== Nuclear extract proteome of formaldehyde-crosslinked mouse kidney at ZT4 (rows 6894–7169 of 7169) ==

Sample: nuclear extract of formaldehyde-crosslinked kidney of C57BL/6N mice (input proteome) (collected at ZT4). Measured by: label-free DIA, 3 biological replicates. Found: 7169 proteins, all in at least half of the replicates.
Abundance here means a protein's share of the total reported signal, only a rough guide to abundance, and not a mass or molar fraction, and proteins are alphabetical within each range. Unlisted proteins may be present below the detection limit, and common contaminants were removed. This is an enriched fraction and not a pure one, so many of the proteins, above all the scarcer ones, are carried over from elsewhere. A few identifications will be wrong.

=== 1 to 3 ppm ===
• Abl2, Tyrosine-protein kinase ABL2	annotated in: cytoplasm and cytoskeleton
• Alkbh6, Probable RNA/DNA demethylase ALKBH6	annotated in: cytoplasm and nucleus
• Als2cl, ALS2 C-terminal-like protein	annotated in: cytoplasm
• Amz2, Archaemetzincin-2
• Ap4b1, AP-4 complex subunit beta-1	annotated in: Golgi
• Ar, Androgen receptor	annotated in: nucleus and cytoplasm
• Arhgap25, Rho GTPase-activating protein 25
• Axin1, Axin-1	annotated in: cytoplasm and nucleus
• B4galnt3, Beta-1,4-N-acetylgalactosaminyltransferase 3	annotated in: Golgi
• Bak1, Bcl-2 homologous antagonist/killer	annotated in: mitochondrion
• Bbs2, BBSome complex member BBS2	annotated in: cell projection and cilium membrane
• Bcdin3d, RNA 5'-monophosphate methyltransferase	annotated in: cytoplasm
• Bco2, Carotenoid-cleaving dioxygenase, mitochondrial	annotated in: mitochondrion
• Bend7, BEN domain-containing protein 7
• Brd1, Bromodomain-containing protein 1	annotated in: nucleus and chromosome
• Brd8, Bromodomain-containing protein 8	annotated in: nucleus
• Brpf1, Peregrin	annotated in: nucleus and chromosome
• C2cd5, C2 domain-containing protein 5	annotated in: cytoplasmic vesicle membrane and cytoplasm
• Ca8, Carbonic anhydrase-related protein
• Cacna1a, Voltage-dependent P/Q-type calcium channel subunit alpha-1A	annotated in: cell membrane
• Ccpg1, Cell cycle progression protein 1	annotated in: cytoplasmic granule membrane
• Cdk1, Cyclin-dependent kinase 1	annotated in: nucleus and cytoplasm
• Cdk14, Cyclin-dependent kinase 14	annotated in: cell membrane and cytoplasm
• Cdkal1, Threonylcarbamoyladenosine tRNA methylthiotransferase	annotated in: endoplasmic reticulum
• Cep85, Centrosomal protein of 85 kDa	annotated in: cytoplasm and cytoskeleton
• Cyp4f14, Leukotriene-B4 omega-hydroxylase 3	annotated in: endoplasmic reticulum and microsome membrane
• Dcaf1, DDB1- and CUL4-associated factor 1	annotated in: cytoplasm and nucleus
• Ddx51, ATP-dependent RNA helicase DDX51	annotated in: nucleus and nucleolus
• Def6, Differentially expressed in FDCP 6	annotated in: cytoplasm and cell membrane
• Dennd2b, DENN domain-containing protein 2B	annotated in: cytoplasm and cell cortex
• Dffb, DNA fragmentation factor subunit beta	annotated in: cytoplasm and nucleus
• Dhdds, Dehydrodolichyl diphosphate synthase complex subunit Dhdds	annotated in: endoplasmic reticulum
• Dhx37, DEAH (Asp-Glu-Ala-His) box polypeptide 37
• Dhx40, Probable ATP-dependent RNA helicase DHX40
• Dnmt3a, DNA (cytosine-5)-methyltransferase 3A	annotated in: nucleus and chromosome
• Dvl2, Segment polarity protein dishevelled homolog DVL-2	annotated in: cell membrane and cytoplasm
• Dym, Dymeclin	annotated in: cytoplasm and Golgi
• Evi5l, Isoform of H3BKQ3, Ecotropic viral integration site 5 like
• Fbxo28, F-box only protein 28	annotated in: chromosome and centromere
• Fbxw11, F-box/WD repeat-containing protein 11	annotated in: cytoplasm and nucleus
• Fcf1, rRNA-processing protein FCF1 homolog	annotated in: nucleus and nucleolus
• Fer, Tyrosine-protein kinase Fer	annotated in: cytoplasm and cytoskeleton
• Flywch1, FLYWCH-type zinc finger-containing protein 1	annotated in: nucleus and chromosome
• Focad, Focadhesin	annotated in: cell junction and focal adhesion
• Garre1, Granule associated Rac and RHOG effector 1
• Gas1, Growth arrest-specific protein 1	annotated in: cell membrane
• Gfod2, Glucose-fructose oxidoreductase domain-containing protein 2	annotated in: secreted and extracellular space
• Glb1l2, Beta-galactosidase-1-like protein 2	annotated in: secreted
• Gnl3l, Guanine nucleotide-binding protein-like 3-like protein	annotated in: nucleus and nucleolus
• Gpat4, Glycerol-3-phosphate acyltransferase 4	annotated in: endoplasmic reticulum
• Gstm3, Glutathione S-transferase Mu 3	annotated in: cytoplasm
• H2-T23, H-2 class I histocompatibility antigen, D-37 alpha chain	annotated in: membrane
• Hapln1, Hyaluronan and proteoglycan link protein 1	annotated in: secreted and extracellular space
• Hps5, BLOC-2 complex member HPS5	annotated in: cytoplasm and cytosol
• Hrc, Histidine rich calcium binding protein
• Ift122, Intraflagellar transport protein 122 homolog	annotated in: cell projection and cilium
• Ift27, Intraflagellar transport protein 27 homolog	annotated in: cell projection and cilium
• Inpp4b, Type II inositol 3,4-bisphosphate 4-phosphatase
• Inpp5k, Inositol polyphosphate 5-phosphatase K	annotated in: endoplasmic reticulum and cytoplasm
• Ipo13, Importin-13	annotated in: cytoplasm and nucleus
• Irf5, Interferon regulatory factor 5	annotated in: cytoplasm and nucleus
• Itprip, Inositol 1,4,5-trisphosphate receptor-interacting protein	annotated in: cell membrane and nucleus
• Kifap3, Kinesin-associated protein 3
• Kmt2b, Histone-lysine N-methyltransferase 2B	annotated in: nucleus
• Lamc3, Laminin subunit gamma-3	annotated in: secreted and extracellular space
• Lats2, Serine/threonine-protein kinase LATS2	annotated in: cytoplasm and cytoskeleton
• Lin54, Protein lin-54 homolog	annotated in: nucleus
• Lipc, Hepatic triacylglycerol lipase	annotated in: secreted
• Lnx2, Ligand of Numb protein X 2
• Lrrc58, Leucine-rich repeat-containing protein 58
• Med13, Mediator of RNA polymerase II transcription subunit 13	annotated in: nucleus
• Mettl1, tRNA (guanine-N(7)-)-methyltransferase	annotated in: nucleus
• Mettl16, RNA N(6)-adenosine-methyltransferase METTL16	annotated in: nucleus and cytoplasm
• Mical1, [F-actin]-monooxygenase MICAL1	annotated in: cytoplasm and cytoskeleton
• Mkln1, Muskelin	annotated in: cytoplasm and cytosol
• Mllt3, Protein AF-9	annotated in: nucleus and chromosome
• Mmp19, Matrix metalloproteinase-19	annotated in: cell membrane and secreted
• Mup1, Major urinary protein 1	annotated in: secreted
• Myadm, Myeloid-associated differentiation marker	annotated in: membrane
• Myo1g, Unconventional myosin-Ig	annotated in: cell membrane and cell projection
• N4bp2l1, NEDD4-binding protein 2-like 1
• Nav1, Neuron navigator 1	annotated in: cytoplasm and cytoskeleton
• Ncoa4, Nuclear receptor coactivator 4	annotated in: cytoplasmic vesicle and autophagosome
• Nek1, Serine/threonine-protein kinase Nek1	annotated in: nucleus and cytoplasm
• Nfx1, Transcriptional repressor NF-X1	annotated in: nucleus
• Noc4l, Nucleolar complex protein 4 homolog	annotated in: nucleus and nucleolus
• Nol11, Nucleolar protein 11	annotated in: nucleus and nucleolus
• Nom1, Nucleolar MIF4G domain-containing protein 1	annotated in: nucleus and nucleolus
• Nrip1, Nuclear receptor-interacting protein 1	annotated in: nucleus
• Pam, Peptidyl-glycine alpha-amidating monooxygenase	annotated in: cytoplasmic vesicle and secretory vesicle membrane
• Parp2, Poly [ADP-ribose] polymerase 2	annotated in: nucleus and chromosome
• Pcdh18, Protocadherin 18	annotated in: cell membrane
• Pde4d, 3',5'-cyclic-AMP phosphodiesterase 4D	annotated in: cytoplasm and membrane
• Per1, Period circadian protein homolog 1	annotated in: nucleus and cytoplasm
• Pglyrp1, Peptidoglycan recognition protein 1	annotated in: cytoplasm and secreted
• Pgm2l1, Glucose 1,6-bisphosphate synthase	annotated in: cytoplasm and cytosol
• Phyhip, Phytanoyl-CoA hydroxylase-interacting protein
• Pias1, E3 SUMO-protein ligase PIAS1	annotated in: nucleus and pml body
• Pias4, E3 SUMO-protein ligase PIAS4	annotated in: nucleus and pml body
• Piezo1, Piezo-type mechanosensitive ion channel component 1	annotated in: endoplasmic reticulum and cell membrane
• Pip5k1a, Phosphatidylinositol 4-phosphate 5-kinase type-1 alpha	annotated in: cell membrane and cytoplasm
• Pknox2, Homeobox protein PKNOX2	annotated in: nucleus
• Pld1, Phospholipase D1	annotated in: cytoplasm and perinuclear region
• Plekha8, Pleckstrin homology domain-containing family A member 8	annotated in: Golgi and membrane
• Plxna2, Plexin-A2	annotated in: cell membrane
• Polr1g, DNA-directed RNA polymerase I subunit RPA34	annotated in: nucleus and nucleolus
• Ppp1r14a, Protein phosphatase 1 regulatory subunit 14A	annotated in: cytoplasm
• Ppp2r3c, Serine/threonine-protein phosphatase 2A regulatory subunit B'' subunit gamma	annotated in: nucleus and cytoplasm
• Prdm16, Histone-lysine N-methyltransferase PRDM16	annotated in: nucleus and cytoplasm
• Prmt7, Protein arginine N-methyltransferase 7	annotated in: cytoplasm and cytosol
• Proz, Vitamin K-dependent protein Z	annotated in: secreted
• Prxl2c, Peroxiredoxin-like 2C
• Pts, 6-pyruvoyl tetrahydrobiopterin synthase
• Q9CQ90, Uncharacterized protein C9orf85 homolog
• Rab19, Ras-related protein Rab-19	annotated in: cell membrane
• Rab23, Ras-related protein Rab-23	annotated in: cell membrane and cytoplasm
• Rapgef1, Isoform of A0A5F8MPI9, Rap guanine nucleotide exchange factor (GEF) 1
• Rassf2, Ras association domain-containing protein 2	annotated in: nucleus and cytoplasm
• Rbm34, RNA-binding protein 34	annotated in: nucleus and nucleolus
• Riok1, Serine/threonine-protein kinase RIO1	annotated in: cytoplasm and cytosol
• Rit1, GTP-binding protein Rit1	annotated in: cell membrane
• Rsph9, Radial spoke head protein 9 homolog	annotated in: cytoplasm and cytoskeleton
• Saal1, Protein SAAL1	annotated in: nucleus
• Scarf1, Scavenger receptor class F member 1	annotated in: membrane
• Sdad1, Protein SDA1 homolog	annotated in: nucleus and nucleolus
• Sema4g, Semaphorin-4G	annotated in: cell membrane
• Sidt2, SID1 transmembrane family member 2	annotated in: lysosome and cell membrane
• Slbp, Histone RNA hairpin-binding protein	annotated in: cytoplasm and nucleus
• Slc13a1, Solute carrier family 13 member 1	annotated in: apical cell membrane
• Slc16a10, Monocarboxylate transporter 10	annotated in: cell membrane and basolateral cell membrane
• Slc43a3, Equilibrative nucleobase transporter 1	annotated in: basolateral cell membrane
• Slit3, Slit homolog 3 protein	annotated in: secreted
• Smg6, Telomerase-binding protein EST1A	annotated in: nucleus and nucleolus
• Snx19, Sorting nexin-19	annotated in: early endosome membrane and cytoplasmic vesicle membrane
• Spata13, Isoform of Q5DU57, Spermatogenesis associated 13
• Spp1, Osteopontin	annotated in: secreted
• Ston1, Stonin-1	annotated in: cytoplasm and membrane
• Svep1, Sushi, von Willebrand factor type A, EGF and pentraxin domain-containing protein 1	annotated in: secreted and nucleus
• Tank, TRAF family member-associated NF-kappa-B activator	annotated in: cytoplasm
• Tbc1d12, TBC1 domain family member 12	annotated in: endosome
• Tbx2, T-box transcription factor TBX2	annotated in: nucleus
• Tceanc2, Transcription elongation factor A N-terminal and central domain-containing protein 2	annotated in: nucleus
• Tef, Thyrotroph embryonic factor	annotated in: nucleus
• Thnsl1, Threonine synthase-like 1
• Tmem19, Transmembrane protein 19	annotated in: membrane
• Tmem63b, Mechanosensitive cation channel TMEM63B	annotated in: cell membrane and endoplasmic reticulum
• Topors, E3 ubiquitin-protein ligase Topors	annotated in: nucleus and pml body
• Tor4a, Torsin-4A	annotated in: membrane
• Traf4, TNF receptor-associated factor 4	annotated in: cytoplasm and nucleus
• Trmt6, tRNA (adenine(58)-N(1))-methyltransferase non-catalytic subunit TRM6	annotated in: nucleus
• Ttc13, Tetratricopeptide repeat domain 13
• Ttc39c, Tetratricopeptide repeat protein 39C
• Ttf1, Transcription termination factor 1	annotated in: nucleus and nucleolus
• Tubal3, Tubulin alpha chain-like 3	annotated in: cytoplasm and cytoskeleton
• Txnip, Thioredoxin-interacting protein	annotated in: cytoplasm
• Txnl4b, Thioredoxin-like protein 4B	annotated in: nucleus
• Ube2e3, Ubiquitin-conjugating enzyme E2 E3	annotated in: nucleus and cytoplasm
• Vav1, Proto-oncogene vav
• Vcpkmt, Protein N-lysine methyltransferase METTL21D	annotated in: cytoplasm
• Vps54, Vacuolar protein sorting-associated protein 54	annotated in: Golgi and membrane
• Vsnl1, Visinin-like protein 1
• Wdr53, WD repeat-containing protein 53
• Zbtb17, Zinc finger and BTB domain-containing protein 17	annotated in: nucleus
• Zc3h12c, Probable ribonuclease ZC3H12C
• Zfp41, Zinc finger protein 41	annotated in: nucleus
• Zfp707, Isoform of D3Z445, Zinc finger protein 707
• Zmym2, Zinc finger MYM-type protein 2	annotated in: nucleus
• Znf276, Zinc finger protein 276	annotated in: nucleus and chromosome
• Znf467, Zinc finger protein 467	annotated in: nucleus
• Znf654, Zinc finger protein 654	annotated in: nucleus

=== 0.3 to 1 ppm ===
• 3110082I17Rik, Isoform of Q9CXL3, RIKEN cDNA 3110082I17 gene
• 8030462N17Rik, Isoform of Q8BH50, RIKEN cDNA 8030462N17 gene
• Actr6, Actin-related protein 6	annotated in: cytoplasm and cytoskeleton
• Ahsp, Alpha-hemoglobin-stabilizing protein	annotated in: cytoplasm
• Angel2, Protein angel homolog 2
• Ankrd52, Serine/threonine-protein phosphatase 6 regulatory ankyrin repeat subunit C
• Ap4e1, AP-4 complex subunit epsilon-1	annotated in: Golgi
• Atad2, ATPase family AAA domain-containing protein 2	annotated in: nucleus
• Atg13, Autophagy-related protein 13	annotated in: cytoplasm and cytosol
• Atg9a, Autophagy-related protein 9A	annotated in: preautophagosomal structure membrane and cytoplasmic vesicle
• B4gat1, Beta-1,4-glucuronyltransferase 1	annotated in: Golgi
• Camk1d, Calcium/calmodulin-dependent protein kinase type 1D	annotated in: cytoplasm and nucleus
• Card6, Caspase recruitment domain family, member 6
• Cdc27, Cell division cycle protein 27 homolog	annotated in: nucleus and cytoplasm
• Cdk8, Cyclin-dependent kinase 8	annotated in: nucleus
• Cfap418, Cilia- and flagella-associated protein 418	annotated in: cytoplasm and photoreceptor inner segment
• Chac2, Putative glutathione-specific gamma-glutamylcyclotransferase 2	annotated in: cytoplasm and cytosol
• Coch, Cochlin	annotated in: secreted and extracellular space
• Csf1r, Macrophage colony-stimulating factor 1 receptor	annotated in: cell membrane
• Cyp2j9, Cytochrome P450 CYP2J9
• Ddx27, Probable ATP-dependent RNA helicase DDX27	annotated in: nucleus and nucleolus
• Dgkq, Diacylglycerol kinase theta	annotated in: cytoplasm and cytosol
• Dlg5, Disks large homolog 5	annotated in: cell junction and cell membrane
• Dnal4, Dynein axonemal light chain 4	annotated in: cytoplasm and cytoskeleton
• Dph2, 2-(3-amino-3-carboxypropyl)histidine synthase subunit 2
• Ear2, Eosinophil cationic protein 2	annotated in: cytoplasmic granule
• Elf2, ETS-related transcription factor Elf-2	annotated in: nucleus
• Erich3, Glutamate rich 3	annotated in: cell projection and cilium
• F11, Coagulation factor XI	annotated in: secreted
• Fam110a, Protein FAM110A	annotated in: cytoplasm and cytoskeleton
• Fbxo38, F-box only protein 38	annotated in: cytoplasm and cytosol
• Fbxo46, F-box only protein 46
• Fntb, Protein farnesyltransferase subunit beta
• Foxj3, Forkhead box protein J3	annotated in: nucleus
• Frs2, Fibroblast growth factor receptor substrate 2	annotated in: membrane
• Fzd7, Frizzled-7	annotated in: cell membrane and endosome membrane
• Ghitm, Growth hormone-inducible transmembrane protein	annotated in: mitochondrion
• Grpel2, GrpE protein homolog 2, mitochondrial	annotated in: mitochondrion
• Gzf1, GDNF-inducible zinc finger protein 1	annotated in: nucleus and cytoplasm
• Igkv3-12, Immunoglobulin kappa variable 3-12
• Igkv4-55, Isoform of P04945, Immunoglobulin kappa variable 4-55
• Itfg2, KICSTOR complex protein ITFG2	annotated in: lysosome
• Kctd20, BTB/POZ domain-containing protein KCTD20	annotated in: cytoplasm
• Mast3, Microtubule-associated serine/threonine-protein kinase 3	annotated in: cytoplasm
• Myh3, Myosin-3	annotated in: cytoplasm and myofibril
• Myo10, Unconventional myosin-X	annotated in: cytoplasm and cytosol
• Nek8, Serine/threonine-protein kinase Nek8	annotated in: cytoplasm and cytoskeleton
• Noc3l, Nucleolar complex protein 3 homolog	annotated in: nucleus and nucleolus
• Nol10, Nucleolar protein 10	annotated in: nucleus and nucleolus
• Nol12, Nucleolar protein 12	annotated in: nucleus and nucleolus
• Nr1d1, Nuclear receptor subfamily 1 group D member 1	annotated in: nucleus and cytoplasm
• Nr1h4, Bile acid receptor	annotated in: nucleus
• Nudt18, 8-oxo-dGDP phosphatase NUDT18
• Ovca2, Esterase OVCA2
• Pag1, Phosphoprotein associated with glycosphingolipid-enriched microdomains 1	annotated in: cell membrane
• Pank2, Pantothenate kinase 2, mitochondrial	annotated in: cytoplasm and cytosol
• Phf1, PHD finger protein 1	annotated in: nucleus and cytoplasm
• Pigo, GPI ethanolamine phosphate transferase 3, catalytic subunit	annotated in: endoplasmic reticulum
• Pm20d2, Xaa-Arg dipeptidase
• Poglut2, Protein O-glucosyltransferase 2	annotated in: endoplasmic reticulum
• Polr1e, DNA-directed RNA polymerase I subunit RPA49	annotated in: nucleus and nucleolus
• Pop4, Ribonuclease P protein subunit p29	annotated in: nucleus and nucleolus
• Ppp2cb, Serine/threonine-protein phosphatase 2A catalytic subunit beta isoform	annotated in: cytoplasm and nucleus
• Pwp2, Periodic tryptophan protein 2 homolog	annotated in: nucleus and nucleolus
• Pwwp2a, PWWP domain-containing protein 2A	annotated in: nucleus
• Qser1, Glutamine and serine-rich protein 1	annotated in: chromosome
• Rbm45, RNA-binding protein 45	annotated in: cytoplasm and nucleus
• Rftn1, Raftlin	annotated in: cell membrane and cytoplasm
• Rnpepl1, Aminopeptidase RNPEPL1
• Secisbp2l, Selenocysteine insertion sequence-binding protein 2-like
• Sh3bp2, SH3 domain-binding protein 2
• Slc22a5, Organic cation/carnitine transporter 2	annotated in: apical cell membrane and basal cell membrane
• Slc2a9, Solute carrier family 2, facilitated glucose transporter member 9	annotated in: basolateral cell membrane and apical cell membrane
• Slco1a6, Solute carrier organic anion transporter family member 1A6	annotated in: cell membrane
• Smg5, Nonsense-mediated mRNA decay factor SMG5	annotated in: cytoplasm and nucleus
• Smpdl3b, Acid sphingomyelinase-like phosphodiesterase 3b	annotated in: secreted and cell membrane
• Snrnp25, U11/U12 small nuclear ribonucleoprotein 25 kDa protein	annotated in: nucleus
• Srgap1, SLIT-ROBO Rho GTPase-activating protein 1
• Steap4, Metalloreductase STEAP4	annotated in: cell membrane and Golgi
• Stn1, CST complex subunit STN1	annotated in: nucleus and chromosome
• Sumf2, Inactive C-alpha-formylglycine-generating enzyme 2	annotated in: endoplasmic reticulum
• Tango6, Transport and Golgi organization protein 6 homolog	annotated in: membrane
• Tmem175, Endosomal/lysosomal proton channel TMEM175	annotated in: endosome membrane and lysosome
• Tmem229a, Transmembrane protein 229A	annotated in: membrane
• Tnfaip2, Tumor necrosis factor alpha-induced protein 2
• Tnip1, TNFAIP3-interacting protein 1	annotated in: cytoplasm and nucleus
• Traf7, E3 ubiquitin-protein ligase TRAF7	annotated in: cytoplasmic vesicle and cytoplasm
• Trp53i11, Tumor protein p53-inducible protein 11	annotated in: membrane
• Ttc21b, Tetratricopeptide repeat protein 21B	annotated in: cytoplasm and cytoskeleton
• Ttc33, Tetratricopeptide repeat protein 33
• Uqcc3, Ubiquinol-cytochrome-c reductase complex assembly factor 3	annotated in: mitochondrion
• Urgcp, Up-regulator of cell proliferation	annotated in: cytoplasm and nucleus
• Usp43, Ubiquitin carboxyl-terminal hydrolase 43
• Vgll4, Transcription cofactor vestigial-like protein 4	annotated in: nucleus
• Vps37c, Vacuolar protein sorting-associated protein 37C	annotated in: late endosome membrane
• Vsir, V-type immunoglobulin domain-containing suppressor of T-cell activation	annotated in: cell membrane
• Wipf3, WAS/WASL-interacting protein family member 3	annotated in: cytoplasm
• Zbtb1, Zinc finger and BTB domain-containing protein 1	annotated in: nucleus and nucleoplasm
• Zc3h10, Zinc finger CCCH domain-containing protein 10	annotated in: nucleus
• Zcrb1, Zinc finger CCHC-type and RNA-binding motif-containing protein 1	annotated in: nucleus and nucleoplasm
• Zfp37, Zinc finger protein 37	annotated in: nucleus

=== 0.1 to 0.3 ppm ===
• Brms1l, Breast cancer metastasis-suppressor 1-like protein	annotated in: nucleus
• Cd40, Tumor necrosis factor receptor superfamily member 5	annotated in: cell membrane and secreted
• Ddn, Dendrin	annotated in: cell projection and dendritic spine membrane
• Ifitm2, Interferon-induced transmembrane protein 2	annotated in: cell membrane and lysosome
• Rnf138, E3 ubiquitin-protein ligase RNF138	annotated in: chromosome